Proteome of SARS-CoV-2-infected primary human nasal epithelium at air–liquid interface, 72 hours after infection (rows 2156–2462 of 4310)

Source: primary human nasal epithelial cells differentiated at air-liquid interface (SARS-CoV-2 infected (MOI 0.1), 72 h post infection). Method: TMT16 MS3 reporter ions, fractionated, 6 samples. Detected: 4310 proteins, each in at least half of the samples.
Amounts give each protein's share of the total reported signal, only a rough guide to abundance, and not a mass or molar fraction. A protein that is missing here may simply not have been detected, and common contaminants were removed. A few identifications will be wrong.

NFKB2 (Nuclear factor NF-kappa-B p100 subunit): 34 ppm; ADAM10 (Disintegrin and metalloproteinase domain-containing protein 10): 34 ppm; CHMP2B (Charged multivesicular body protein 2b): 34 ppm; KIF13B (Kinesin-like protein KIF13B): 34 ppm; MIX23 (Protein MIX23): 34 ppm; OFD1 (Centriole and centriolar satellite protein OFD1): 34 ppm; C1QBP (Complement component 1 Q subcomponent-binding protein, mitochondrial): 34 ppm; ADPRS (ADP-ribosylhydrolase ARH3): 34 ppm; COPS7A (COP9 signalosome complex subunit 7a): 33 ppm; PBDC1 (Protein PBDC1): 33 ppm; STX4 (Syntaxin-4): 33 ppm; PPP4R3A (Serine/threonine-protein phosphatase 4 regulatory subunit 3A): 33 ppm; POC1B (POC1 centriolar protein homolog B): 33 ppm; SPCS3 (Signal peptidase complex subunit 3): 33 ppm; AGO2 (Protein argonaute-2): 33 ppm; ALAD (Delta-aminolevulinic acid dehydratase): 33 ppm; RAB4B (Ras-related protein Rab-4B): 33 ppm; FAM114A1 (Protein NOXP20): 33 ppm; STXBP2 (Syntaxin-binding protein 2): 33 ppm; SPATA6L (Spermatogenesis associated 6-like protein): 33 ppm; PLD1 (Phospholipase D1): 33 ppm; RHBDD2 (Rhomboid domain-containing protein 2): 33 ppm; ACSS2 (Acetyl-coenzyme A synthetase, cytoplasmic): 33 ppm; ANKS1A (Ankyrin repeat and SAM domain-containing protein 1A): 33 ppm; DCUN1D1 (DCN1-like protein 1): 33 ppm; MCTS1 (Malignant T-cell-amplified sequence 1): 33 ppm; HMGCS1 (Hydroxymethylglutaryl-CoA synthase, cytoplasmic): 33 ppm; DUSP3 (Dual specificity protein phosphatase 3): 33 ppm.
DSC2 (Desmocollin-2): 33 ppm; SLC25A22/SLC25A18 (Mitochondrial glutamate carrier 1): 33 ppm; TACC2 (Transforming acidic coiled-coil-containing protein 2): 33 ppm; IKZF1/IKZF3/IKZF4/… (DNA-binding protein Ikaros): 33 ppm; RTCA (RNA 3'-terminal phosphate cyclase): 33 ppm; TRADD (Tumor necrosis factor receptor type 1-associated DEATH domain protein): 33 ppm; CDH3 (Cadherin-3): 33 ppm; NAT10 (RNA cytidine acetyltransferase): 32 ppm; ATP6V1C1 (V-type proton ATPase subunit C 1): 32 ppm; PPIL3 (Peptidyl-prolyl cis-trans isomerase-like 3): 32 ppm; XRCC1 (DNA repair protein XRCC1): 32 ppm; SLC12A7 (Solute carrier family 12 member 7): 32 ppm; DRC3 (Dynein regulatory complex subunit 3): 32 ppm; SRP54 (Signal recognition particle subunit SRP54): 32 ppm; ATAD1 (Outer mitochondrial transmembrane helix translocase): 32 ppm; ABCF3 (ATP-binding cassette sub-family F member 3): 32 ppm; UBA3 (NEDD8-activating enzyme E1 catalytic subunit): 32 ppm; USP39 (Ubiquitin carboxyl-terminal hydrolase 39): 32 ppm; NDUFB9 (NADH dehydrogenase [ubiquinone] 1 beta subcomplex subunit 9): 32 ppm; CYP4B1 (Cytochrome P450 4B1): 32 ppm; GALNT7 (N-acetylgalactosaminyltransferase 7): 32 ppm; ARPIN (Arpin): 32 ppm; PDLIM4 (PDZ and LIM domain protein 4): 32 ppm; EIF2B3 (Translation initiation factor eIF2B subunit gamma): 32 ppm; PRR15 (Proline-rich protein 15): 32 ppm; DPM1 (Dolichol-phosphate mannosyltransferase subunit 1): 32 ppm; MGMT (Methylated-DNA--protein-cysteine methyltransferase): 32 ppm; DDX18 (ATP-dependent RNA helicase DDX18): 32 ppm.
PLPP2 (Phospholipid phosphatase 2): 32 ppm; RBM17 (Splicing factor 45): 32 ppm; DRG1 (Developmentally-regulated GTP-binding protein 1): 32 ppm; RAB4A (Ras-related protein Rab-4A): 32 ppm; PON2 (Serum paraoxonase/arylesterase 2): 32 ppm; IFT22 (Intraflagellar transport protein 22 homolog): 31 ppm; GIGYF2 (GRB10-interacting GYF protein 2): 31 ppm; CFAP251 (Cilia- and flagella-associated protein 251): 31 ppm; MYO5B (Unconventional myosin-Vb): 31 ppm; YES1 (Tyrosine-protein kinase Yes): 31 ppm; FAM3D (Protein FAM3D): 31 ppm; MSI2 (RNA-binding protein Musashi homolog 2): 31 ppm; ZFR (Zinc finger RNA-binding protein): 31 ppm; LMF2 (Lipase maturation factor 2): 31 ppm; WDFY1 (WD repeat and FYVE domain-containing protein 1): 31 ppm; PELP1 (Proline-, glutamic acid- and leucine-rich protein 1): 31 ppm; SUN1 (SUN domain-containing protein 1): 31 ppm; ARHGAP28 (Rho GTPase-activating protein 28): 31 ppm; SRRM2 (Serine/arginine repetitive matrix protein 2): 31 ppm; RALGAPB (Ral GTPase-activating protein subunit beta): 31 ppm; PIGT (GPI-anchor transamidase component PIGT): 31 ppm; IDUA (Alpha-L-iduronidase): 31 ppm; HDAC7 (Histone deacetylase 7): 31 ppm; EPN1 (Epsin-1): 31 ppm; PPP2CB (Serine/threonine-protein phosphatase 2A catalytic subunit beta isoform): 31 ppm; COX7A2 (Cytochrome c oxidase subunit 7A2, mitochondrial): 31 ppm; SRRM1 (Serine/arginine repetitive matrix protein 1): 31 ppm; NUP50 (Nuclear pore complex protein Nup50): 31 ppm.
PTRH2 (Peptidyl-tRNA hydrolase 2, mitochondrial): 31 ppm; RER1 (Protein RER1): 31 ppm; WFDC2 (WAP four-disulfide core domain protein 2): 31 ppm; RAB3GAP2 (Rab3 GTPase-activating protein non-catalytic subunit): 31 ppm; CFB (Complement factor B): 31 ppm; SEC23A (Protein transport protein Sec23A): 31 ppm; RDH14 (Retinol dehydrogenase 14): 30 ppm; SF3A3 (Splicing factor 3A subunit 3): 30 ppm; KLC4 (Kinesin light chain 4): 30 ppm; NCCRP1 (F-box only protein 50): 30 ppm; CHERP (Calcium homeostasis endoplasmic reticulum protein): 30 ppm; CFAP91 (Cilia- and flagella-associated protein 91): 30 ppm; SLC26A2 (Sulfate transporter): 30 ppm; DEK (Protein DEK): 30 ppm; ECI2 (Enoyl-CoA delta isomerase 2): 30 ppm; C11orf16 (Uncharacterized protein C11orf16): 30 ppm; TUBA1C (Tubulin alpha-1C chain): 30 ppm; NOP10 (H/ACA ribonucleoprotein complex subunit 3): 30 ppm; PTPN1 (Tyrosine-protein phosphatase non-receptor type 1): 30 ppm; CUL2 (Cullin-2): 30 ppm; NRDC (Nardilysin): 30 ppm; CSRP1 (Cysteine and glycine-rich protein 1): 30 ppm; ARIH1 (E3 ubiquitin-protein ligase ARIH1): 30 ppm; NDUFA7 (NADH dehydrogenase [ubiquinone] 1 alpha subcomplex subunit 7): 30 ppm; U2SURP (U2 snRNP-associated SURP motif-containing protein): 30 ppm; SEPTIN8 (Septin-8): 30 ppm; PFDN2 (Prefoldin subunit 2): 30 ppm; PAK4 (Serine/threonine-protein kinase PAK 4): 30 ppm.
AP1M2 (AP-1 complex subunit mu-2): 30 ppm; GOPC (Golgi-associated PDZ and coiled-coil motif-containing protein): 30 ppm; DYNC2LI1 (Cytoplasmic dynein 2 light intermediate chain 1): 30 ppm; LRPAP1 (Alpha-2-macroglobulin receptor-associated protein): 30 ppm; GTPBP1 (GTP-binding protein 1): 29 ppm; USP10 (Ubiquitin carboxyl-terminal hydrolase 10): 29 ppm; JPT1 (Jupiter microtubule associated homolog 1): 29 ppm; AIP (AH receptor-interacting protein): 29 ppm; NUP153 (Nuclear pore complex protein Nup153): 29 ppm; CELF1 (CUGBP Elav-like family member 1): 29 ppm; SURF4 (Surfeit locus protein 4): 29 ppm; GNPDA1 (Glucosamine-6-phosphate deaminase 1): 29 ppm; DZIP1L (Cilium assembly protein DZIP1L): 29 ppm; CFAP99 (Cilia- and flagella-associated protein 99): 29 ppm; SPAG17 (Sperm-associated antigen 17): 29 ppm; RIDA (2-iminobutanoate/2-iminopropanoate deaminase): 29 ppm; MYO5C (Unconventional myosin-Vc): 29 ppm; DNAAF10 (Dynein axonemal assembly factor 10): 29 ppm; SLC1A5 (Neutral amino acid transporter B(0)): 29 ppm; SEC62 (Translocation protein SEC62): 29 ppm; WASL (Actin nucleation-promoting factor WASL): 29 ppm; EXOC7 (Exocyst complex component 7): 29 ppm; TAX1BP3 (Tax1-binding protein 3): 29 ppm; TP53I11 (Tumor protein p53-inducible protein 11): 29 ppm; EMC2 (ER membrane protein complex subunit 2): 29 ppm; BPHL (Serine hydrolase BPHL): 29 ppm; TMED5 (Transmembrane emp24 domain-containing protein 5): 29 ppm; TBL2 (Transducin beta-like protein 2): 29 ppm.
PRPF31 (U4/U6 small nuclear ribonucleoprotein Prp31): 29 ppm; COPS8 (COP9 signalosome complex subunit 8): 29 ppm; NUDT2 (Bis(5'-nucleosyl)-tetraphosphatase [asymmetrical]): 29 ppm; TRIM56 (E3 ubiquitin-protein ligase TRIM56): 29 ppm; NCOA5 (Nuclear receptor coactivator 5): 29 ppm; YAP1 (Transcriptional coactivator YAP1): 29 ppm; STX7 (Syntaxin-7): 28 ppm; REEP6 (Receptor expression-enhancing protein 6): 28 ppm; NAXD (ATP-dependent (S)-NAD(P)H-hydrate dehydratase): 28 ppm; CD46 (Membrane cofactor protein): 28 ppm; FN3KRP (Ketosamine-3-kinase): 28 ppm; RBM22 (Pre-mRNA-splicing factor RBM22): 28 ppm; YKT6 (Synaptobrevin homolog YKT6): 28 ppm; TTC9 (Tetratricopeptide repeat protein 9A): 28 ppm; ARL6IP1 (ADP-ribosylation factor-like protein 6-interacting protein 1): 28 ppm; CTBP2 (C-terminal-binding protein 2): 28 ppm; PGAM5 (Serine/threonine-protein phosphatase PGAM5, mitochondrial): 28 ppm; PABPN1/BCL2L2 (Polyadenylate-binding protein 2): 28 ppm; GNS (N-acetylglucosamine-6-sulfatase): 28 ppm; DCTN4 (Dynactin subunit 4): 28 ppm; SBDS (Ribosome maturation protein SBDS): 28 ppm; SULT1E1 (Sulfotransferase 1E1): 28 ppm; CTPS2 (CTP synthase 2): 28 ppm; SNRPE (Small nuclear ribonucleoprotein E): 28 ppm; CFAP298 (Cilia- and flagella-associated protein 298): 28 ppm; ERBB2 (Receptor tyrosine-protein kinase erbB-2): 28 ppm; EIF2B4 (Translation initiation factor eIF2B subunit delta): 28 ppm; FAF1 (FAS-associated factor 1): 28 ppm.
NAA10 (N-alpha-acetyltransferase 10): 28 ppm; WDR18 (WD repeat-containing protein 18): 28 ppm; SCLY (Selenocysteine lyase): 28 ppm; CTNNBL1 (Beta-catenin-like protein 1): 28 ppm; TXNDC12 (Thioredoxin domain-containing protein 12): 28 ppm; CHST6/CHST5 (Carbohydrate sulfotransferase 6): 28 ppm; TRNT1 (CCA tRNA nucleotidyltransferase 1, mitochondrial): 28 ppm; SEC14L2 (SEC14-like protein 2): 28 ppm; CEP41 (Centrosomal protein of 41 kDa): 28 ppm; TNFAIP8 (Tumor necrosis factor alpha-induced protein 8): 28 ppm; MAP2K3/MAP2K6 (Dual specificity mitogen-activated protein kinase kinase 3): 28 ppm; UBE4A (Ubiquitin conjugation factor E4 A): 28 ppm; LSM2 (U6 snRNA-associated Sm-like protein LSm2): 28 ppm; SHTN1 (Shootin-1): 28 ppm; VPS11 (Vacuolar protein sorting-associated protein 11 homolog): 28 ppm; NUP107 (Nuclear pore complex protein Nup107): 28 ppm; IPO4 (Importin-4): 27 ppm; C4B/C4A (Complement C4-B): 27 ppm; DTX3L (E3 ubiquitin-protein ligase DTX3L): 27 ppm; UPK1B (Uroplakin-1b): 27 ppm; PARP9 (Protein mono-ADP-ribosyltransferase PARP9): 27 ppm; ARMC10 (Armadillo repeat-containing protein 10): 27 ppm; MRPL44 (Large ribosomal subunit protein mL44): 27 ppm; RAB21 (Ras-related protein Rab-21): 27 ppm; CCDC65 (Dynein regulatory complex subunit 2): 27 ppm; ACAA1 (3-ketoacyl-CoA thiolase, peroxisomal): 27 ppm; TOP2B (DNA topoisomerase 2-beta): 27 ppm; YLPM1 (YLP motif-containing protein 1): 27 ppm.
BPGM (Bisphosphoglycerate mutase): 27 ppm; DENND2D (DENN domain-containing protein 2D): 27 ppm; PYCR3 (Pyrroline-5-carboxylate reductase 3): 27 ppm; SULT1A4/SULT1A3 (Sulfotransferase 1A4): 27 ppm; SAXO4 (Stabilizer of axonemal microtubules 4): 27 ppm; HOOK1 (Protein Hook homolog 1): 27 ppm; IAH1 (Isoamyl acetate-hydrolyzing esterase 1 homolog): 27 ppm; STK33 (Serine/threonine-protein kinase 33): 27 ppm; HINT3 (Adenosine 5'-monophosphoramidase HINT3): 27 ppm; ZC3HAV1L (Zinc finger CCCH-type antiviral protein 1-like): 27 ppm; PBLD (Phenazine biosynthesis-like domain-containing protein): 27 ppm; IFT52 (Intraflagellar transport protein 52 homolog): 27 ppm; NBAS (NBAS subunit of NRZ tethering complex): 27 ppm; MINDY4 (Probable ubiquitin carboxyl-terminal hydrolase MINDY-4): 26 ppm; AP3M1 (AP-3 complex subunit mu-1): 26 ppm; ILKAP (Integrin-linked kinase-associated serine/threonine phosphatase 2C): 26 ppm; DARS2 (Aspartate--tRNA ligase, mitochondrial): 26 ppm; LUC7L3 (Luc7-like protein 3): 26 ppm; NDUFA5 (NADH dehydrogenase [ubiquinone] 1 alpha subcomplex subunit 5): 26 ppm; GALNS (N-acetylgalactosamine-6-sulfatase): 26 ppm; GDAP1 (Ganglioside-induced differentiation-associated protein 1): 26 ppm; MRPL39 (Large ribosomal subunit protein mL39): 26 ppm; GNL1 (Guanine nucleotide-binding protein-like 1): 26 ppm; NDUFS5 (NADH dehydrogenase [ubiquinone] iron-sulfur protein 5): 26 ppm; ROCK2 (Rho-associated protein kinase 2): 26 ppm; PODXL (Podocalyxin): 26 ppm; APPL1 (DCC-interacting protein 13-alpha): 26 ppm; ACYP1 (Acylphosphatase-1): 26 ppm.
PANK4 (4'-phosphopantetheine phosphatase): 26 ppm; NDUFA11 (NADH dehydrogenase [ubiquinone] 1 alpha subcomplex subunit 11): 26 ppm; PRXL2B (Prostamide/prostaglandin F synthase): 26 ppm; TARS2 (Threonine--tRNA ligase, mitochondrial): 26 ppm; SMARCE1 (SWI/SNF-related matrix-associated actin-dependent regulator of chromatin subfamily E member 1): 26 ppm; SPA17 (Sperm surface protein Sp17): 26 ppm; ACSL4 (Long-chain-fatty-acid--CoA ligase 4): 26 ppm; BCAS2 (Pre-mRNA-splicing factor SPF27): 26 ppm; ERGIC3 (Endoplasmic reticulum-Golgi intermediate compartment protein 3): 26 ppm; SAMM50 (Sorting and assembly machinery component 50 homolog): 26 ppm; CIMIP2B (Ciliary microtubule inner protein 2B): 26 ppm; SCRIB (Protein scribble homolog): 26 ppm; ST6GALNAC1 (Alpha-N-acetylgalactosaminide alpha-2,6-sialyltransferase 1): 25 ppm; OTUD4 (OTU domain-containing protein 4): 25 ppm; TTC8 (Tetratricopeptide repeat protein 8): 25 ppm; PICALM (Phosphatidylinositol-binding clathrin assembly protein): 25 ppm; GMFB (Glia maturation factor beta): 25 ppm; NT5C2 (Cytosolic purine 5'-nucleotidase): 25 ppm; MRPS31 (Small ribosomal subunit protein mS31): 25 ppm; DYNC2I1 (Cytoplasmic dynein 2 intermediate chain 1): 25 ppm; SLC27A1 (Long-chain fatty acid transport protein 1): 25 ppm; CARS2 (Probable cysteine--tRNA ligase, mitochondrial): 25 ppm; SEPTIN10 (Septin-10): 25 ppm; WBP11 (WW domain-binding protein 11): 25 ppm; CBFB (Core-binding factor subunit beta): 25 ppm; NDUFV3 (NADH dehydrogenase [ubiquinone] flavoprotein 3, mitochondrial): 25 ppm; ZNF326 (DBIRD complex subunit ZNF326): 25 ppm; LRRC71 (Leucine-rich repeat-containing protein 71): 25 ppm.
PCMTD1 (Protein-L-isoaspartate O-methyltransferase domain-containing protein 1): 25 ppm; SEC24B (Protein transport protein Sec24B): 25 ppm; MRPS2 (Small ribosomal subunit protein uS2m): 25 ppm; RDH13 (Retinol dehydrogenase 13): 25 ppm; LSM4 (U6 snRNA-associated Sm-like protein LSm4): 25 ppm; TRMT10C (tRNA methyltransferase 10 homolog C): 25 ppm; KIF3B (Kinesin-like protein KIF3B): 25 ppm; TOLLIP (Toll-interacting protein): 25 ppm; FDX1 (Adrenodoxin, mitochondrial): 25 ppm; NXN (Nucleoredoxin): 25 ppm; IGFBP5 (Insulin-like growth factor-binding protein 5): 25 ppm; WDR77 (Methylosome protein WDR77): 25 ppm; SLC3A2 (Amino acid transporter heavy chain SLC3A2): 25 ppm; MRPS26 (Small ribosomal subunit protein mS26): 25 ppm; NCBP1 (Nuclear cap-binding protein subunit 1): 24 ppm; PSAP (Prosaposin): 24 ppm; MRPS5 (Small ribosomal subunit protein uS5m): 24 ppm; MSTO1 (Protein misato homolog 1): 24 ppm; TPMT (Thiopurine S-methyltransferase): 24 ppm; PIN4 (Peptidyl-prolyl cis-trans isomerase NIMA-interacting 4): 24 ppm; RAE1 (mRNA export factor RAE1): 24 ppm; COMMD3 (COMM domain-containing protein 3): 24 ppm; TMEM33 (Transmembrane protein 33): 24 ppm; UBQLN2 (Ubiquilin-2): 24 ppm; SSRP1 (FACT complex subunit SSRP1): 24 ppm; ACSS3 (Acyl-CoA synthetase short-chain family member 3, mitochondrial): 24 ppm; ABCB7 (Iron-sulfur clusters transporter ABCB7, mitochondrial): 24 ppm; WNK1 (Serine/threonine-protein kinase WNK1): 24 ppm.
EOGT (EGF domain-specific O-linked N-acetylglucosamine transferase): 24 ppm; ZC3H14 (Zinc finger CCCH domain-containing protein 14): 24 ppm; TXLNA (Alpha-taxilin): 24 ppm; PSMB10 (Proteasome subunit beta type-10): 24 ppm; ZNF512 (Zinc finger protein 512): 24 ppm; TMA7 (Translation machinery-associated protein 7): 24 ppm; STIM2 (Stromal interaction molecule 2): 24 ppm; DDX3Y (ATP-dependent RNA helicase DDX3Y): 24 ppm; ST6GAL1 (Beta-galactoside alpha-2,6-sialyltransferase 1): 24 ppm; SDC1 (Syndecan-1): 24 ppm; TCHP (Trichoplein keratin filament-binding protein): 24 ppm; PDCD10 (Programmed cell death protein 10): 24 ppm; DZANK1 (Double zinc ribbon and ankyrin repeat-containing protein 1): 24 ppm; DHX36 (ATP-dependent DNA/RNA helicase DHX36): 24 ppm; STRBP (Spermatid perinuclear RNA-binding protein): 24 ppm; LRRC18 (Leucine-rich repeat-containing protein 18): 24 ppm; SLC34A2 (Sodium-dependent phosphate transport protein 2B): 24 ppm; NCEH1 (Neutral cholesterol ester hydrolase 1): 24 ppm; SGTA (Small glutamine-rich tetratricopeptide repeat-containing protein alpha): 23 ppm; LAMP2 (Lysosome-associated membrane glycoprotein 2): 23 ppm; MT1E/MT1L/MT1F (Metallothionein-1E): 23 ppm; PHYHD1 (Phytanoyl-CoA dioxygenase domain-containing protein 1): 23 ppm; OXSR1 (Serine/threonine-protein kinase OSR1): 23 ppm; MRPL58 (Large ribosomal subunit protein mL62): 23 ppm; CLNS1A (Methylosome subunit pICln): 23 ppm; SNTB2 (Beta-2-syntrophin): 23 ppm; ANKRD45 (Ankyrin repeat domain-containing protein 45): 23 ppm.